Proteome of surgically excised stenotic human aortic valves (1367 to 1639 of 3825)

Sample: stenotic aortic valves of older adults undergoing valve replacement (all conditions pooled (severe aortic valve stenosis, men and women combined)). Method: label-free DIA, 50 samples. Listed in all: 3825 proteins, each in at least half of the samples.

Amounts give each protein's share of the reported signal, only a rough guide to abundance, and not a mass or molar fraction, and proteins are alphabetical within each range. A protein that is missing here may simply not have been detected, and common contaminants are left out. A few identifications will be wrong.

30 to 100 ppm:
ACOT1 [Q86TX2]; ACOT7 [O00154]; ADRM1 [Q16186]; AIP [O00170]; ALDH3A2 [P51648]; AMPD2 [Q01433]; ATP5PF [P18859]; ATP6V1E1 [P36543]; ATRN [O75882].
BAG3 [O95817]; BAX [Q07812]; BCHE [P06276]; BPNT1 [O95861]; CAP2 [P40123]; CD34 [P28906]; CD58 [P19256]; CD74 [P04233]; CDIPT [O14735].
CDV3 [Q9UKY7]; CEPT1 [Q9Y6K0]; COLEC12 [Q5KU26]; COPB2 [P35606]; COPG1 [Q9Y678]; COPZ2 [Q9P299]; CORO7 [P57737]; CPPED1 [Q9BRF8]; CREG1 [O75629].
CTSG [P08311]; DAB2 [P98082]; DAZAP1 [Q96EP5]; DBN1 [Q16643]; DCPS [Q96C86]; DKK3 [Q9UBP4]; DNAJB11 [Q9UBS4]; DPYSL4 [O14531]; DPYSL5 [Q9BPU6].
DUSP3 [P51452]; DUT [P33316]; EIF1B/EIF1 [O60739]; EIF3F [O00303]; EML2 [O95834]; ENAH [Q8N8S7]; ENPP1 [P22413]; ERAP1 [Q9NZ08]; ESYT2 [A0FGR8].
F7 [P08709]; FABP3 [P05413]; FAM184A [Q8NB25]; FCGR3A [P08637]; FKBP4 [Q02790]; GARS1 [P41250]; GCA [P28676]; GLS [O94925]; GNG10 [P50151].
GORASP2 [Q9H8Y8]; GPNMB [Q14956]; GSTK1 [Q9Y2Q3]; H2AC1/H2AX/H2AC21 [Q96QV6]; H3-7 [Q5TEC6]; HDLBP [Q00341]; HGFAC [Q04756]; HGS [O14964]; HLA-DPA1 [P20036].
HNRNPH2 [P55795]; HNRNPR [O43390]; HSD17B4 [P51659]; IDUA [P35475]; IGHV1-69 [P01742]; IGKV1-16 [P04430]; IGKV6-21 [A0A0C4DH24]; IGLV3-27 [P01718]; ISOC2 [Q96AB3].
JAM3 [Q9BX67]; KIF5B [P33176]; KTN1 [Q86UP2]; L3HYPDH [Q96EM0]; LAMB2 [P55268]; LAMTOR2 [Q9Y2Q5]; LDHAL6B [Q9BYZ2]; LFNG [Q8NES3]; LGMN [Q99538].
MACROH2A1 [O75367]; MANF [P55145]; MAOA [P21397]; MAP1B [P46821]; MB [P02144]; MBL2 [P11226]; MOB1B/MOB1A [Q7L9L4]; NAGA [P17050]; NDUFB4 [O95168].
NES [P48681]; NID1 [P14543]; NOMO2/NOMO1/NOMO3 [Q5JPE7]; NT5C [Q8TCD5]; PABPC4 [Q13310]; PABPN1 [Q86U42]; PDHA2/PDHA1 [P29803]; PFDN2 [Q9UHV9]; PFDN5 [Q99471].
PLCXD3 [Q63HM9]; PLOD1 [Q02809]; POGLUT3 [Q7Z4H8]; PPP3R1 [P63098]; PSMC4 [P43686]; PSMC5 [P62195]; PSMD1 [Q99460]; PSMD14 [O00487]; PSMD4 [P55036].
PTN [P21246]; RAB34 [Q9BZG1]; RECQL [P46063]; RPA2 [P15927]; RPL10 [P27635]; RPL21 [P46778]; RPL30 [P62888]; RPL36 [Q9Y3U8]; RPS11 [P62280].
RPS17 [P08708]; RPS5 [P46782]; RTRAF [Q9Y224]; SAA1/SAA2 [P0DJI8]; SEPHS1 [P49903]; SF1 [Q15637]; SLC1A4 [P43007]; SLC25A4 [P12235]; SLC3A2 [P08195].
SNRPE [P62304]; SNRPN/SNRPB [P63162]; SNU13 [P55769]; SNX6 [Q9UNH7]; SORBS3 [O60504]; SPARCL1 [Q14515]; SSR4 [P51571]; STAB1 [Q9NY15]; SUCLG2 [Q96I99].
SUMF2 [Q8NBJ7]; TARDBP [Q13148]; TMED4 [Q7Z7H5]; TMX1 [Q9H3N1]; TRIM47 [Q96LD4]; TRIP6 [Q15654]; UBA6 [A0AVT1]; UFC1 [Q9Y3C8]; UGGT1 [Q9NYU2].
UPF1 [Q92900]; UTRN [P46939]; VASP [P50552]; VBP1 [P61758]; WBP2 [Q969T9]; YBX1 [P67809].

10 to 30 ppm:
ABHD10 [Q9NUJ1]; ACOT2/ACOT1 [P49753]; AGFG1 [P52594]; AIFM1 [O95831]; AKR1C2 [P52895]; ALDH1B1 [P30837]; APOL2 [Q9BQE5]; ARRB1 [P49407]; ASPH [Q12797]; BCAM [P50895]; BTD [P43251]; CASP1 [P29466].
CAV2 [P51636]; CBX3 [Q13185]; CDC37 [Q16543]; CHAD [O15335]; COLGALT1 [Q8NBJ5]; CPNE3 [O75131]; CTNNA2/CTNNA1 [P26232]; CTNNB1 [P35222]; CYBB [P04839]; CYRIB [Q9NUQ9]; DNAJB1 [P25685]; DNM1L [O00429].
ECI1 [P42126]; EIF3CL/EIF3C [B5ME19]; EIF3I [Q13347]; EIF4A3 [P38919]; EIF4E [P06730]; EMC1 [Q8N766]; ETF1 [P62495]; EZR [P15311]; FAF2 [Q96CS3]; FAH [P16930]; FCGBP [Q9Y6R7]; FDXR [P22570].
FLOT2 [Q14254]; FTH1 [P02794]; FUBP3 [Q96I24]; FUCA1 [P04066]; GALNT2 [Q10471]; GLRX3 [O76003]; GNPDA2 [Q8TDQ7]; GOLIM4 [O00461]; GOLM2 [Q6P4E1]; GOT1 [P17174]; H1-10 [Q92522]; H1-4 [P10412].
HBG2 [P69892]; HLA-H [P01893]; HNRNPF [P52597]; HNRNPUL2 [Q1KMD3]; HSD17B12 [Q53GQ0]; HTRA2 [O43464]; IGHV1-45 [A0A0A0MS14]; IGHV1-46 [P01743]; IGHV3-73 [A0A0B4J1V6]; IGKV1-8 [A0A0C4DH67]; IGKV1D-16 [P01601]; IGLV2-18 [A0A075B6J9].
KRAS [P01116]; KRT8/KRT7/GFAP/… [P05787]; LCAT [P04180]; LIMA1 [Q9UHB6]; LSM6 [P62312]; MASP2 [O00187]; MDK [P21741]; MGST3 [O14880]; MLEC [Q14165]; MMP23B [O75900]; MTARC2 [Q969Z3]; NAE1 [Q13564].
NDUFA5 [Q16718]; NEXN [Q0ZGT2]; NHLRC2 [Q8NBF2]; NNT [Q13423]; NPLOC4 [Q8TAT6]; NSF [P46459]; PAFAH1B3 [Q15102]; PCNP [Q8WW12]; PDCD10 [Q9BUL8]; PFKP [Q01813]; PITPNB [P48739]; PPIL1 [Q9Y3C6].
PPM1A [P35813]; PPP1R7 [Q15435]; PROC [P04070]; PRRC1 [Q96M27]; PSMC6 [P62333]; PSMD13 [Q9UNM6]; PURA [Q00577]; PYCARD [Q9ULZ3]; PZP [P20742]; QKI [Q96PU8]; RAB8B [Q92930]; RARS1 [P54136].
RPA3 [P35244]; RPL24 [P83731]; RPL34 [P49207]; RPL5 [P46777]; S100A9 [P06702]; SERBP1 [Q8NC51]; SET/SETSIP [Q01105]; SHFL [Q9NUL5]; SLC25A1 [P53007]; SNRPA [P09012]; SNRPG/SNRPGP15 [P62308]; SNX27 [Q96L92].
SOST [Q9BQB4]; SSBP1 [Q04837]; STRAP [Q9Y3F4]; TAPBP [O15533]; TINAGL1 [Q9GZM7]; TMOD1 [P28289]; TMOD3 [Q9NYL9]; TNKS1BP1 [Q9C0C2]; TOM1 [O60784]; TOR1AIP1 [Q5JTV8]; TTC1 [Q99614]; USO1 [O60763].
VASN [Q6EMK4]; VAT1L [Q9HCJ6]; YBX3 [P16989].